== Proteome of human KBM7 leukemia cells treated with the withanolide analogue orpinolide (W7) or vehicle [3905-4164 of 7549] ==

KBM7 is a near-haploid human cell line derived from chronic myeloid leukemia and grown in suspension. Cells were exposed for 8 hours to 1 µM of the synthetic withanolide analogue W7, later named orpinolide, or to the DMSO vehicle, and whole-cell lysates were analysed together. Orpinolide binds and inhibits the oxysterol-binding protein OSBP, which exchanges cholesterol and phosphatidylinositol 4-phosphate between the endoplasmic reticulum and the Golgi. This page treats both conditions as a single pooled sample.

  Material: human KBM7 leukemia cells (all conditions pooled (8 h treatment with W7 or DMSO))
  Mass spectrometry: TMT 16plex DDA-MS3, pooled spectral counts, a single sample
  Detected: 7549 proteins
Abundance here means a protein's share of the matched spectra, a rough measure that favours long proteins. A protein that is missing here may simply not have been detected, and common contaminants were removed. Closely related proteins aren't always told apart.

gene	accession	name	amount (ppm)
CDC45	O75419	Cell division control protein 45 homolog	60
BCS1L	Q9Y276	Mitochondrial chaperone BCS1	60
ARRB2	P32121	Beta-arrestin-2	60
ATP5PF	P18859	ATP synthase peripheral stalk subunit F6, mitochondrial	60
TRIM21	P19474	E3 ubiquitin-protein ligase TRIM21	60
GYS1	P13807	Glycogen [starch] synthase, muscle	60
GAA	P10253	Lysosomal alpha-glucosidase	60
MYB	P10242	Transcriptional activator Myb	60
FTH1	P02794	Ferritin heavy chain	60
DCTN3	O75935	Dynactin subunit 3	60
LANCL1	O43813	Glutathione S-transferase LANCL1	60
LIN7A	O14910	Protein lin-7 homolog A	60
RING1	Q06587	E3 ubiquitin-protein ligase RING1	60
UBQLN4	Q9NRR5	Ubiquilin-4	60
GNB4	Q9HAV0	Guanine nucleotide-binding protein subunit beta-4	60
NDUFB5	O43674	NADH dehydrogenase [ubiquinone] 1 beta subcomplex subunit 5, mitochondrial	60
UQCRH	P07919	Cytochrome b-c1 complex subunit 6, mitochondrial	60
PTMS	P20962	Parathymosin	60
HMGCL	P35914	Hydroxymethylglutaryl-CoA lyase, mitochondrial	60
ARL1	P40616	ADP-ribosylation factor-like protein 1	60
RAMAC	Q9BTL3	RNA guanine-N7 methyltransferase activating subunit	60
CERS2	Q96G23	Ceramide synthase 2	60
MRRF	Q96E11	Ribosome-recycling factor, mitochondrial	60
MRPL14	Q6P1L8	Large ribosomal subunit protein uL14m	60
B2M	P61769	Beta-2-microglobulin	60
NDUFA8	P51970	NADH dehydrogenase [ubiquinone] 1 alpha subcomplex subunit 8	60
NDUFA3	O95167	NADH dehydrogenase [ubiquinone] 1 alpha subcomplex subunit 3	60
TAPBP	O15533	Tapasin	60
EBAG9	O00559	Receptor-binding cancer antigen expressed on SiSo cells	60
SF3B4	Q15427	Splicing factor 3B subunit 4	60
PPP1CC	P36873	Serine/threonine-protein phosphatase PP1-gamma catalytic subunit	60
ARPP19	P56211	cAMP-regulated phosphoprotein 19	60
ABCD1	P33897	ATP-binding cassette sub-family D member 1	60
CCNH	P51946	Cyclin-H	60
UTP11	Q9Y3A2	Probable U3 small nucleolar RNA-associated protein 11	60
SIGLEC12	Q96PQ1	Sialic acid-binding Ig-like lectin 12	60
STX8	Q9UNK0	Syntaxin-8	60
GGA3	Q9NZ52	ADP-ribosylation factor-binding protein GGA3	60
UBAP1	Q9NZ09	Ubiquitin-associated protein 1	60
BPNT2	Q9NX62	Golgi-resident adenosine 3',5'-bisphosphate 3'-phosphatase	60
FAIM	Q9NVQ4	Fas apoptotic inhibitory molecule 1	60
DDX28	Q9NUL7	Probable ATP-dependent RNA helicase DDX28	60
HOMER2	Q9NSB8	Homer protein homolog 2	60
UBE2T	Q9NPD8	Ubiquitin-conjugating enzyme E2 T	60
RPF1	Q9H9Y2	Ribosome production factor 1	60
ING2	Q9H160	Inhibitor of growth protein 2	60
SHARPIN	Q9H0F6	Sharpin	60
MGME1	Q9BQP7	Mitochondrial genome maintenance exonuclease 1	60
SLC9A7	Q96T83	Sodium/hydrogen exchanger 7	60
KIAA1143	Q96AT1	Uncharacterized protein KIAA1143	60
MNAT1	P51948	CDK-activating kinase assembly factor MAT1	60
RAB24	Q969Q5	Ras-related protein Rab-24	60
BRF1	Q92994	Transcription factor IIIB 90 kDa subunit	60
THEM6	Q8WUY1	Protein THEM6	60
NUP43	Q8NFH3	Nucleoporin Nup43	60
TMEM87A	Q8NBN3	Transmembrane protein 87A	60
SUMF2	Q8NBJ7	Inactive C-alpha-formylglycine-generating enzyme 2	60
UBE2Q1	Q7Z7E8	Ubiquitin-conjugating enzyme E2 Q1	60
HS2ST1	Q7LGA3	Heparan sulfate 2-O-sulfotransferase 1	60
CYB5R4	Q7L1T6	Cytochrome b5 reductase 4	60
RHEB	Q15382	GTP-binding protein Rheb	60
PLAUR	Q03405	Urokinase plasminogen activator surface receptor	60
WDR5	P61964	WD repeat-containing protein 5	60
ATP6V0D1	P61421	V-type proton ATPase subunit d 1	60
MRPL15	Q9P015	Large ribosomal subunit protein uL15m	60
BNIP1	Q12981	Vesicle transport protein SEC20	60
COG7	P83436	Conserved oligomeric Golgi complex subunit 7	60
HMG20B	Q9P0W2	SWI/SNF-related matrix-associated actin-dependent regulator of chromatin subfamily E member 1-related	60
PYCR3	Q53H96	Pyrroline-5-carboxylate reductase 3	60
NOL9	Q5SY16	Polynucleotide 5'-hydroxyl-kinase NOL9	60
R3HCC1	Q9Y3T6	R3H and coiled-coil domain-containing protein 1	60
COG5	Q9UP83	Conserved oligomeric Golgi complex subunit 5	60
MSRA	Q9UJ68	Mitochondrial peptide methionine sulfoxide reductase	60
CTSZ	Q9UBR2	Cathepsin Z	60
CHPF2	Q9P2E5	Chondroitin sulfate glucuronyltransferase	60
NOP53	Q9NZM5	Ribosome biogenesis protein NOP53	60
TRAF3	Q13114	TNF receptor-associated factor 3	60
HPF1	Q9NWY4	Histone PARylation factor 1	60
RAD18	Q9NS91	E3 ubiquitin-protein ligase RAD18	60
CCDC137	Q6PK04	Coiled-coil domain-containing protein 137	60
MTSS2	Q765P7	Protein MTSS 2	60
CHCHD4	Q8N4Q1	Mitochondrial intermembrane space import and assembly protein 40	60
DEPTOR	Q8TB45	DEP domain-containing mTOR-interacting protein	60
SMG7	Q92540	Nonsense-mediated mRNA decay factor SMG7	60
MTM1	Q13496	Myotubularin	60
RCC1L	Q96I51	RCC1-like G exchanging factor-like protein	60
CUSTOS	Q96C57	Protein CUSTOS	60
CEP85	Q6P2H3	Centrosomal protein of 85 kDa	60
FHL2	Q14192	Four and a half LIM domains protein 2	60
VPS72	Q15906	Vacuolar protein sorting-associated protein 72 homolog	60
CCDC14	Q49A88	Coiled-coil domain-containing protein 14	60
EARS2	Q5JPH6	Nondiscriminating glutamyl-tRNA synthetase EARS2, mitochondrial	60
UTP25	Q68CQ4	U3 small nucleolar RNA-associated protein 25 homolog	60
TTI2	Q6NXR4	TELO2-interacting protein 2	60
DUS1L	Q6P1R4	tRNA-dihydrouridine(16/17) synthase [NAD(P)(+)]-like	60
KANSL1	Q7Z3B3	KAT8 regulatory NSL complex subunit 1	60
RUSF1	Q96GQ5	RUS family member 1	60
WDTC1	Q8N5D0	WD and tetratricopeptide repeats protein 1	60
POC5	Q8NA72	Centrosomal protein POC5	60
NGDN	Q8NEJ9	Neuroguidin	60
HELB	Q8NG08	DNA helicase B	60
CASP10	Q92851	Caspase-10	60
KAT5	Q92993	Histone acetyltransferase KAT5	60
CCDC51	Q96ER9	Mitochondrial potassium channel	60
P3H4	Q92791	Endoplasmic reticulum protein SC65	60
RMDN1	Q96DB5	Regulator of microtubule dynamics protein 1	60
DAPK1	P53355	Death-associated protein kinase 1	60
SEC14L1	Q92503	SEC14-like protein 1	60
SHANK3	Q9BYB0	SH3 and multiple ankyrin repeat domains protein 3	60
TIMMDC1	Q9NPL8	Complex I assembly factor TIMMDC1, mitochondrial	60
VPS45	Q9NRW7	Vacuolar protein sorting-associated protein 45	60
KCTD3	Q9Y597	BTB/POZ domain-containing protein KCTD3	60
PLXND1	Q9Y4D7	Plexin-D1	60
DROSHA	Q9NRR4	Ribonuclease 3	60
NIBAN1	Q9BZQ8	Protein Niban 1	60
KMT2E	Q8IZD2	Inactive histone-lysine N-methyltransferase 2E	60
AGAP3	Q96P47	Arf-GAP with GTPase, ANK repeat and PH domain-containing protein 3	60
UBR1	Q8IWV7	E3 ubiquitin-protein ligase UBR1	60
TNS3	Q68CZ2	Tensin-3	60
ATG16L1	Q676U5	Autophagy-related protein 16-1	60
KIZ	Q2M2Z5	Centrosomal protein kizuna	60
IRAK1	P51617	Interleukin-1 receptor-associated kinase 1	60
GRK6	P43250	G protein-coupled receptor kinase 6	60
BACH1	O14867	Transcription regulator protein BACH1	60
BARD1	Q99728	BRCA1-associated RING domain protein 1	60
ATG4B	Q9Y4P1	Cysteine protease ATG4B	60
SCRN2	Q96FV2	Secernin-2	60
CBX8	Q9HC52	Chromobox protein homolog 8	60
PDLIM2	Q96JY6	PDZ and LIM domain protein 2	60
DNAAF10	Q96MX6	Dynein axonemal assembly factor 10	60
RCHY1	Q96PM5	RING finger and CHY zinc finger domain-containing protein 1	60
FAM118B	Q9BPY3	Protein FAM118B	60
NDC1	Q9BTX1	Nucleoporin NDC1	60
ATP13A3	Q9H7F0	Polyamine-transporting ATPase 13A3	60
CAAP1	Q9H8G2	Caspase activity and apoptosis inhibitor 1	60
PDLIM7	Q9NR12	PDZ and LIM domain protein 7	60
RRP15	Q9Y3B9	RRP15-like protein	60
USE1	Q9NZ43	Vesicle transport protein USE1	60
EGFL7	Q9UHF1	Epidermal growth factor-like protein 7	60
HACL1	Q9UJ83	2-hydroxyacyl-CoA lyase 1	60
TMX2	Q9Y320	Thioredoxin-related transmembrane protein 2	60
RBMX2	Q9Y388	RNA-binding motif protein, X-linked 2	60
MRPS2	Q9Y399	Small ribosomal subunit protein uS2m	60
RRP7A	Q9Y3A4	Ribosomal RNA-processing protein 7 homolog A	60
ZEB1	P37275	Zinc finger E-box-binding homeobox 1	60
ATRN	O75882	Attractin	60
FAS	P25445	Tumor necrosis factor receptor superfamily member 6	60
AGGF1	Q8N302	Angiogenic factor with G patch and FHA domains 1	60
GPALPP1	Q8IXQ4	GPALPP motifs-containing protein 1	60
UBR2	Q8IWV8	E3 ubiquitin-protein ligase UBR2	60
ARMC8	Q8IUR7	Armadillo repeat-containing protein 8	60
R3HCC1L	Q7Z5L2	Coiled-coil domain-containing protein R3HCC1L	60
MAEA	Q7L5Y9	E3 ubiquitin-protein transferase MAEA	60
HEATR6	Q6AI08	HEAT repeat-containing protein 6	60
DCAF6	Q58WW2	DDB1- and CUL4-associated factor 6	60
DYRK1A	Q13627	Dual specificity tyrosine-phosphorylation-regulated kinase 1A	60
ADAM17	P78536	Disintegrin and metalloproteinase domain-containing protein 17	60
HIRA	P54198	Protein HIRA	60
KIT	P10721	Mast/stem cell growth factor receptor Kit	60
ITGAV	P06756	Integrin alpha-V	60
POLB	P06746	DNA polymerase beta	60
PECAM1	P16284	Platelet endothelial cell adhesion molecule	60
GIGYF1	O75420	GRB10-interacting GYF protein 1	60
CNTROB	Q8N137	Centrobin	60
FNIP1	Q8TF40	Folliculin-interacting protein 1	60
CTIF	O43310	CBP80/20-dependent translation initiation factor	60
ALKBH8	Q96BT7	tRNA (carboxymethyluridine(34)-5-O)-methyltransferase ALKBH8	60
AKT1	P31749	RAC-alpha serine/threonine-protein kinase	60
DPYSL4	O14531	Dihydropyrimidinase-related protein 4	60
MTO1	Q9Y2Z2	5-taurinomethyluridine-[tRNA] synthase subunit MTO1, mitochondrial	60
ATP8A1	Q9Y2Q0	Phospholipid-transporting ATPase IA	60
JAG2	Q9Y219	Protein jagged-2	60
HPS5	Q9UPZ3	BLOC-2 complex member HPS5	60
INTS6	Q9UL03	Integrator complex subunit 6	60
UBP1	Q9NZI7	Upstream-binding protein 1	60
DCP1A	Q9NPI6	mRNA-decapping enzyme 1A	60
ALG13	Q9NP73	UDP-N-acetylglucosamine transferase subunit ALG13	60
PSTPIP2	Q9H939	Proline-serine-threonine phosphatase-interacting protein 2	60
ABCA3	Q99758	Phospholipid-transporting ATPase ABCA3	60
AGAP2	Q99490	Arf-GAP with GTPase, ANK repeat and PH domain-containing protein 2	60
OSBPL9	Q96SU4	Oxysterol-binding protein-related protein 9	60
VPS39	Q96JC1	Vam6/Vps39-like protein	60
CCNT1	O60563	Cyclin-T1	60
INSR	P06213	Insulin receptor	60
ENSEMBL:ENSBTAP00000024146	ENSEMBL:ENSBTAP00000024146	(Bos taurus) similar to alpha-2-macroglobulin isoform 1	60
IFIT5	Q13325	Interferon-induced protein with tetratricopeptide repeats 5	60
NCOA1	Q15788	Nuclear receptor coactivator 1	60
YTHDF1	Q9BYJ9	YTH domain-containing family protein 1	60
LARP1B	Q659C4	La-related protein 1B	60
MTA3	Q9BTC8	Metastasis-associated protein MTA3	60
WWP2	O00308	NEDD4-like E3 ubiquitin-protein ligase WWP2	60
ZNF445	P59923	Zinc finger protein 445	60
ANKRD44	Q8N8A2	Serine/threonine-protein phosphatase 6 regulatory ankyrin repeat subunit B	60
CALCOCO2	Q13137	Calcium-binding and coiled-coil domain-containing protein 2	60
MBD2	Q9UBB5	Methyl-CpG-binding domain protein 2	60
PITPNM1	O00562	Membrane-associated phosphatidylinositol transfer protein 1	60
PIK3C2B	O00750	Phosphatidylinositol 4-phosphate 3-kinase C2 domain-containing subunit beta	60
APAF1	O14727	Apoptotic protease-activating factor 1	60
EMC8	O43402	ER membrane protein complex subunit 8	60
ATF2	P15336	Cyclic AMP-dependent transcription factor ATF-2	60
NCAM2	O15394	Neural cell adhesion molecule 2	60
PPIP5K1	Q6PFW1	Inositol hexakisphosphate and diphosphoinositol-pentakisphosphate kinase 1	60
EFR3A	Q14156	Protein EFR3 homolog A	60
AK4	P27144	Adenylate kinase 4, mitochondrial	60
C2CD3	Q4AC94	C2 domain-containing protein 3	60
DYNC2H1	Q8NCM8	Cytoplasmic dynein 2 heavy chain 1	60
MANBA	O00462	Beta-mannosidase	60
KIF16B	Q96L93	Kinesin-like protein KIF16B	60
PSMG1	O95456	Proteasome assembly chaperone 1	60
YEATS4	O95619	YEATS domain-containing protein 4	60
EPHX1	P07099	Epoxide hydrolase 1	60
PTGS1	P23219	Prostaglandin G/H synthase 1	60
STAT6	P42226	Signal transducer and activator of transcription 6	60
UBA7	P41226	Ubiquitin-like modifier-activating enzyme 7	60
COG3	Q96JB2	Conserved oligomeric Golgi complex subunit 3	55
DPH2	Q9BQC3	2-(3-amino-3-carboxypropyl)histidine synthase subunit 2	55
ABCA2	Q9BZC7	ATP-binding cassette sub-family A member 2	55
ZDHHC5	Q9C0B5	Palmitoyltransferase ZDHHC5	55
TANC1	Q9C0D5	Protein TANC1	55
PSD3	Q9NYI0	PH and SEC7 domain-containing protein 3	55
POLR1E	Q9GZS1	DNA-directed RNA polymerase I subunit RPA49	55
KIF13A	Q9H1H9	Kinesin-like protein KIF13A	55
SIPA1L3	O60292	Signal-induced proliferation-associated 1-like protein 3	55
RBL1	P28749	Retinoblastoma-like protein 1	55
PCNX3	Q9H6A9	Pecanex-like protein 3	55
PLCL2	Q9UPR0	Inactive phospholipase C-like protein 2	55
CALCOCO1	Q9P1Z2	Calcium-binding and coiled-coil domain-containing protein 1	55
ATG9A	Q7Z3C6	Autophagy-related protein 9A	55
C5orf22	Q49AR2	UPF0489 protein C5orf22	55
LSM7	Q9UK45	U6 snRNA-associated Sm-like protein LSm7	55
BBX	Q8WY36	HMG box transcription factor BBX	55
TNRC6A	Q8NDV7	Trinucleotide repeat-containing gene 6A protein	55
PNPLA6	Q8IY17	Patatin-like phospholipase domain-containing protein 6	55
RBM45	Q8IUH3	RNA-binding protein 45	55
TBC1D1	Q86TI0	TBC1 domain family member 1	55
INTS8	Q75QN2	Integrator complex subunit 8	55
DNAJC14	Q6Y2X3	DnaJ homolog subfamily C member 14	55
ELP2	Q6IA86	Elongator complex protein 2	55
PPRC1	Q5VV67	Peroxisome proliferator-activated receptor gamma coactivator-related protein 1	55
SETMAR	Q53H47	Histone-lysine N-methyltransferase SETMAR	55
STIL	Q15468	SCL-interrupting locus protein	55
AAMP	Q13685	Angio-associated migratory cell protein	55
NAAA	Q02083	N-acylethanolamine-hydrolyzing acid amidase	55
CCZ1B	P86790	Vacuolar fusion protein CCZ1 homolog B	55
ECE1	P42892	Endothelin-converting enzyme 1	55
NPR3	P17342	Atrial natriuretic peptide receptor 3	55
NID1	P14543	Nidogen-1	55
TRANK1	O15050	TPR and ankyrin repeat-containing protein 1	55
QSOX1	O00391	Sulfhydryl oxidase 1	55
CBX4	O00257	E3 SUMO-protein ligase CBX4	55
ARHGAP32	A7KAX9	Rho GTPase-activating protein 32	55
MAGED1	Q9Y5V3	Melanoma-associated antigen D1	55
DENND1A	Q8TEH3	DENN domain-containing protein 1A	55
IFT81	Q8WYA0	Intraflagellar transport protein 81 homolog	55
ARL6IP5	O75915	PRA1 family protein 3	55
MARS2	Q96GW9	Methionine--tRNA ligase, mitochondrial	55
DDX52	Q9Y2R4	Probable ATP-dependent RNA helicase DDX52	55
HMGXB4	Q9UGU5	HMG domain-containing protein 4	55
MIS18A	Q9NYP9	Protein Mis18-alpha	55
DNAAF2	Q9NVR5	Protein kintoun	55